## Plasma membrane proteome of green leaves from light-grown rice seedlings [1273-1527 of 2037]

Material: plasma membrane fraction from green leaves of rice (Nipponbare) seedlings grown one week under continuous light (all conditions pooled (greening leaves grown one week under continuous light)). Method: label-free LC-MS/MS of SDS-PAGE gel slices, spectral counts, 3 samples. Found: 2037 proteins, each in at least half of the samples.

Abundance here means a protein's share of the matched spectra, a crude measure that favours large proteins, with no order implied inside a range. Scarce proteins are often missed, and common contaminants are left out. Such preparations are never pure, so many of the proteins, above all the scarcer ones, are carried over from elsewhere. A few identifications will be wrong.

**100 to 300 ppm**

| gene or accession | protein name |
| --- | --- |
| 24K23.23 | Putative amylogenin |
| A0A0E0FJ28 | 60S acidic ribosomal protein P3 |
| A0A0E0FJU3 | Thioredoxin domain-containing protein |
| A0A0E0FRY6 | Glycylpeptide N-tetradecanoyltransferase |
| A0A0E0G8C5 | Uncharacterized protein |
| A0A0E0GIW4 | TF-B3 domain-containing protein |
| A0A0E0GQ62 | Inositol-1-monophosphatase |
| A0A0E0GZ48 | Mitochondrial carrier protein |
| A0A0E0HA04 | Protein kinase domain-containing protein |
| A0A0E0HHL1 | Uncharacterized protein |
| A0A0E0HJW3 | X8 domain-containing protein |
| A0A0E0HMH7 | GBF-interacting protein 1 N-terminal domain-containing protein |
| A0A0E0HSD7 | Protein kinase domain-containing protein |
| A0A0E0HT30 | 3-hydroxyisobutyryl-CoA hydrolase |
| A0A0E0HTV5 | Protein kinase domain-containing protein |
| A0A0E0HZV8 | COP1-interacting protein 7 |
| A0A0E0I3L3 | VWFA domain-containing protein |
| A0A0E0I751 | MORF/ORRM1/DAG-like MORF domain-containing protein |
| A0A0E0IEF8 | Uncharacterized protein |
| A0A0E0ILZ1 | DOMON domain-containing protein |
| ABCG44 | ABC transporter G family member 44 |
| AOC | Allene oxide cyclase, chloroplastic |
| B'teta | Serine/threonine protein phosphatase 2A regulatory subunit |
| BAK1 | LRR receptor kinase BAK1 |
| CYP75B3 | Flavonoid 3'-monooxygenase CYP75B3 |
| GATB | Glutamyl-tRNA(Gln) amidotransferase subunit B, chloroplastic/mitochondrial |
| H0311C03.7 | Gamma-tubulin complex component |
| IPP | Soluble inorganic pyrophosphatase |
| LOC_Os03g13800 | Ribonucloprotein |
| LOC_Os03g14500 | Expressed protein |
| LOC_Os03g45340 | Hsp20/alpha crystallin family protein, expressed |
| LOC_Os12g38150 | Os12g0569300 protein |
| Os01g0108000 | Os01g0108000 protein |
| Os01g0335700 | Os01g0335700 protein |
| Os01g0550100 | Ubiquitin carboxyl-terminal hydrolase |
| Os01g0899000 | Os01g0899000 protein |
| Os03g0281600 | Os03g0281600 protein |
| Os03g0298800 | U2 small nuclear ribonucleoprotein B'' |
| Os03g0743400 | Probable histone H2A variant 3 |
| Os05g0150800 | Os05g0150800 protein |
| Os06g0319700 | Os06g0319700 protein |
| Os06g0563300 | Serine/threonine-protein phosphatase 2A 55 kDa regulatory subunit B |
| Os08g0379400 | Os08g0379400 protein |
| Os10g0467600 | Eukaryotic translation initiation factor isoform 4E-2 |
| Os10g0510700 | Os10g0510700 protein |
| oscatc | Catalase |
| OsI_03979 | Secretory carrier-associated membrane protein |
| OsI_05238 | FMN_red domain-containing protein |
| OsI_06100 | Nucleoid-associated protein |
| OsI_10163 | AAI domain-containing protein |
| OsI_10556 | 3-ketoacyl-CoA synthase |
| OsI_11442 | Uncharacterized protein |
| OsI_11978 | EF1_GNE domain-containing protein |
| OsI_18470 | EF-hand domain-containing protein |
| OsI_19576 | Epimerase domain-containing protein |
| OsI_20311 | Exocyst subunit Exo70 family protein |
| OsI_20315 | PRA1 family protein |
| OsI_21921 | DUF862 domain-containing protein |
| OsI_23543 | Dehydrogenase/reductase SDR family member 12 |
| OsI_26146 | SH3 domain-containing protein |
| OsI_26734 | Sacchrp_dh_NADP domain-containing protein |
| OSJNBa0039C07.11 | OSJNBa0039C07.11 protein |
| OsJ_07355 | NPH3 domain-containing protein |
| OsJ_11095 | DUF4057 domain-containing protein |
| OsJ_14077 | Tr-type G domain-containing protein |
| OsJ_21718 | Serine/threonine-protein phosphatase |
| OsJ_22633 | MINDY_DUB domain-containing protein |
| OsJ_26551 | Plasma membrane ATPase |
| P0019E03.14-1 | Membrane protein-like |
| P0452F10.23-1 | Os01g0228600 protein |
| P0504D03.30-1 | Os01g0513700 protein |
| P0524G08.123 | Trafficking protein particle complex subunit |
| P0683F02.4-1 | Os01g0856800 protein |
| petA | Cytochrome f |
| Pi67(t) | Receptor-like protein kinase HERK 1 |
| PL10B | DEAD-box ATP-dependent RNA helicase 52B |
| psbE | Cytochrome b559 subunit alpha |
| RPL12-2 | Large ribosomal subunit protein bL12c |
| rpl2 | 50S ribosomal protein L2, chloroplastic |
| rps4 | Small ribosomal subunit protein uS4c |
| THF1 | Protein THYLAKOID FORMATION1, chloroplastic |

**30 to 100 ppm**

| id | protein |
| --- | --- |
| A0A0E0FJ72 | Uncharacterized protein |
| A0A0E0FNY8 | Aldedh domain-containing protein |
| A0A0E0FP17 | HP domain-containing protein |
| A0A0E0FQT0 | Uncharacterized protein |
| A0A0E0FT47 | MACPF domain-containing protein |
| A0A0E0FTW9 | Peptidase A1 domain-containing protein |
| A0A0E0FUV5 | NADH-cytochrome b5 reductase |
| A0A0E0FXK4 | AP-4 complex subunit epsilon |
| A0A0E0G0R7 | CASP-like protein |
| A0A0E0G2N2 | H(+)-exporting diphosphatase |
| A0A0E0G607 | MHD domain-containing protein |
| A0A0E0G7K2 | Acetyl-coenzyme A synthetase |
| A0A0E0GBG5 | Bap31 domain-containing protein |
| A0A0E0GCU9 | CAAD domain-containing protein |
| A0A0E0GJ55 | Nucleoporin Nup133/Nup155-like N-terminal domain-containing protein |
| A0A0E0GJS4 | V-type proton ATPase subunit a |
| A0A0E0GK88 | Matrin-type domain-containing protein |
| A0A0E0GKH3 | non-specific serine/threonine protein kinase |
| A0A0E0GU94 | NPH3 domain-containing protein |
| A0A0E0GX14 | Major facilitator superfamily (MFS) profile domain-containing protein |
| A0A0E0GX29 | HATPase_c domain-containing protein |
| A0A0E0H2M9 | Cytochrome b561 and DOMON domain-containing protein |
| A0A0E0H5D3 | Secretory carrier-associated membrane protein |
| A0A0E0H7S6 | Phosphomannomutase |
| A0A0E0HJ83 | CPSF_A domain-containing protein |
| A0A0E0HJY7 | Glutamine synthetase |
| A0A0E0HKL4 | ATP-dependent Clp protease proteolytic subunit |
| A0A0E0HUY4 | ABC1 atypical kinase-like domain-containing protein |
| A0A0E0HXJ9 | Uncharacterized protein |
| A0A0E0I0J8 | LEA_2 domain-containing protein |
| A0A0E0I0T8 | C2 domain-containing protein |
| A0A0E0I219 | 60S ribosomal protein L38 |
| A0A0E0I2I7 | Remorin_C domain-containing protein |
| A0A0E0I5Q0 | Potassium transporter |
| A0A0E0I5T4 | Stress responsive protein |
| A0A0E0I701 | X8 domain-containing protein |
| A0A0E0I7C4 | MSP domain-containing protein |
| A0A0E0I8E2 | Pectinesterase |
| A0A0E0I901 | Plasma membrane ATPase |
| A0A0E0I9P4 | Tobamovirus multiplication protein 2A |
| A0A0E0IA42 | Polyadenylate-binding protein |
| A0A0E0IL05 | glutathione transferase |
| A0A0E0J1N0 | 40S ribosomal protein S8 |
| A0A0E0JAB2 | glucan endo-1,3-beta-D-glucosidase |
| A0A0H3UP39 | 3-ketoacyl-CoA thiolase-like protein |
| A6N1E2 | Oxygen-evolving enhancer protein 1 |
| ADF2 | Actin-depolymerizing factor 2 |
| B1114B07.27-3 | Os01g0570500 protein |
| BBa0100B19.1 | NIP |
| CHS1 | Chalcone synthase 1 |
| COPZ2 | Coatomer subunit zeta-2 |
| GAPC3 | Glyceraldehyde-3-phosphate dehydrogenase 3, cytosolic |
| H0306F12.7 | H0306F12.7 protein |
| H0613H07.5 | H0613H07.5 protein |
| LOC_Os03g15630 | Harpin-induced protein 1 containing protein, expressed |
| LOC_Os03g21230 | Os03g0329700 protein |
| LOC_Os03g21550 | Eukaryotic translation initiation factor 2 beta subunit, putative, expressed |
| LOC_Os03g43990 | Transposon protein, putative, Mutator sub-class, expressed |
| LOC_Os03g64080 | Retrotransposon protein, putative, Ty1-copia subclass |
| LOC_Os12g05050 | Os12g0145100 protein |
| LOC_Os12g08090 | Amino acid transporter, putative, expressed |
| MUB2 | Membrane-anchored ubiquitin-fold protein 2 |
| OEP21 | Outer envelope pore protein 21, chloroplastic |
| OEP24 | Outer envelope pore protein 24, chloroplastic |
| OJ1112_G06.34 | Ankyrin repeat protein-like |
| OJ1579_G03.1 | Putative cytochrome P450 |
| OJ1793_E11.120 | Os07g0520400 protein |
| Os01g0168200 | Thioredoxin H4-1 |
| Os01g0179300 | Os01g0179300 protein |
| Os01g0196500 | PRA1 family protein |
| Os01g0271400 | ATP-dependent Clp protease proteolytic subunit |
| Os03g0227400 | Os03g0227400 protein |
| Os03g0833300 | Os03g0833300 protein |
| Os04g0209300 | OSJNBb0022P19.1 protein |
| Os04g0490800 | OSJNBa0076N16.12 protein |
| Os04g0551200 | Malate dehydrogenase |
| Os04g0619400 | OSJNBa0058K23.11 protein |
| Os05g0153300 | Os05g0153300 protein |
| Os05g0317200 | Long chain acyl-CoA synthetase |
| Os05g0355133 | Os05g0355133 protein |
| Os05g0388500 | Ribosomal protein |
| Os05g0388600 | Os05g0388600 protein |
| Os05g0482501 | Os05g0482501 protein |
| Os05g0577700 | Os05g0577700 protein |
| Os05g0592100 | ATP-dependent Clp protease proteolytic subunit |
| Os06g0109600 | UMP-CMP kinase 1 |
| Os06g0160100 | Os06g0160100 protein |
| Os06g0174800 | Os06g0174800 protein |
| Os06g0338900 | Os06g0338900 protein |
| Os06g0644100 | Os06g0644100 protein |
| Os06g0665000 | ALA-interacting subunit |
| Os06g0683200 | Os06g0683200 protein |
| Os07g0609000 | Os07g0609000 protein |
| Os08g0120500 | Os08g0120500 protein |
| Os09g0542100 | Os09g0542100 protein |
| Os10g0462900 | 60 kDa chaperonin |
| OsI_01059 | Importin N-terminal domain-containing protein |
| OsI_02286 | FKS1_dom1 domain-containing protein |
| OsI_03305 | ATP synthase subunit beta |
| OsI_04178 | Uncharacterized protein |
| OsI_04495 | Nucleobase-ascorbate transporter 12 |
| OsI_04513 | Ribosomal protein |
| OsI_05215 | OMPdecase domain-containing protein |
| OsI_05762 | WD_REPEATS_REGION domain-containing protein |
| OsI_05839 | RNA helicase |
| OsI_06662 | Reticulon-like protein |
| OsI_06983 | Ribosomal protein |
| OsI_08509 | AA_TRNA_LIGASE_II domain-containing protein |
| OsI_08568 | TOM1-like protein 2 |
| OsI_09969 | tRNA-synt_1e domain-containing protein |
| OsI_11197 | PPM-type phosphatase domain-containing protein |
| OsI_12133 | Membrane-anchored ubiquitin-fold protein |
| OsI_12908 | SEC7 domain-containing protein |
| OsI_14311 | Uncharacterized protein |
| OsI_17386 | 4-aminobutyrate--pyruvate transaminase |
| OsI_18188 | ADF-H domain-containing protein |
| OsI_18728 | glutamine--tRNA ligase |
| OsI_19685 | 40S ribosomal protein S4 |
| OsI_20235 | Clat_adaptor_s domain-containing protein |
| OsI_22078 | Protein kinase domain-containing protein |
| OsI_22415 | Fungal lipase-like domain-containing protein |
| OsI_23231 | DJ-1/PfpI domain-containing protein |
| OsI_23447 | Uncharacterized protein |
| OsI_25505 | Polygalacturonase |
| OsI_25621 | Serine/threonine protein phosphatase 2A regulatory subunit |
| OsI_25780 | Clu domain-containing protein |
| OsI_25843 | Uncharacterized protein |
| OsI_26984 | GOLD domain-containing protein |
| OsI_27863 | MSP domain-containing protein |
| OsI_29750 | tricin synthase |
| OsI_31599 | Fe2OG dioxygenase domain-containing protein |
| OsI_31789 | Photosystem I reaction center subunit V, chloroplastic |
| OsI_32679 | Hydrolase_4 domain-containing protein |
| OsI_35730 | ER membrane protein complex subunit 10 |
| OsI_36735 | ADP-ribosylation factor-like protein 5 |
| OsI_37340 | Uncharacterized protein |
| OsI_38642 | Nucleoside diphosphate kinase |
| OSJNBa0004L11.5 | 30S ribosomal protein S13, putative, expressed |
| OSJNBa0042L16.20 | OSJNBa0042L16.20 protein |
| OSJNBa0053E05.13 | Hyaluronan/mRNA-binding protein domain-containing protein |
| OSJNBa0057L21.1 | Dynamin-related protein 1C, putative, expressed |
| OSJNBb0043C10.11 | 40S ribosomal protein S17, putative, expressed |
| OSJNBb0070O09.3 | Serine/threonine protein phosphatase 2A regulatory subunit |
| OSJNBb0078C13.14 | Putative vacuolar sorting receptor protein |
| OsJ_01438 | Carbohydrate-binding-like fold |
| OsJ_04631 | Uncharacterized protein |
| OsJ_06009 | Actin-related protein 2/3 complex subunit 3 |
| OsJ_07963 | non-specific serine/threonine protein kinase |
| OsJ_10316 | Uncharacterized protein |
| OsJ_10815 | Small ribosomal subunit protein eS21 |
| OsJ_13329 | Uncharacterized protein |
| OsJ_19735 | RNA polymerase sigma factor |
| OsJ_23584 | TRASH domain-containing protein |
| OsJ_24033 | Putative Photosystem I reaction center subunit IV |
| OsJ_25321 | Alpha/beta hydrolase fold-3 domain-containing protein |
| OsJ_36387 | Tryptophan--tRNA ligase, cytoplasmic |
| P0407H12.144 | Breast adenocarcinoma marker-like |
| P0434A03.107 | Os07g0479200 protein |
| P0482F12.6 | Putative Lil3 protein |
| P0510F03.13-1 | Os01g0185200 protein |
| P0534H07.29-2 | Putative ribose-5-phosphate isomerase |
| P5CS1 | Delta-1-pyrroline-5-carboxylate synthase 1 |
| PHT1-4 | Probable inorganic phosphate transporter 1-4 |
| PPT1 | Phosphoenolpyruvate/phosphate translocator 1, chloroplastic |
| psaC | Photosystem I iron-sulfur center |
| Q7M1U9 | Photosystem I 9K protein |
| RGG2 | Guanine nucleotide-binding protein subunit gamma 2 |
| SYP121 | Syntaxin-121 |
| T2D1H0 | Non-specific lipid-transfer protein |
| TOC75 | Protein TOC75, chloroplastic |
| UAM3 | UDP-arabinopyranose mutase 3 |
| UGT88C3 | Malvidin galactosylase UGT88C3 |
| XIAO | Probable inactive leucine-rich repeat receptor kinase XIAO |
| ycf3 | Photosystem I assembly protein Ycf3 |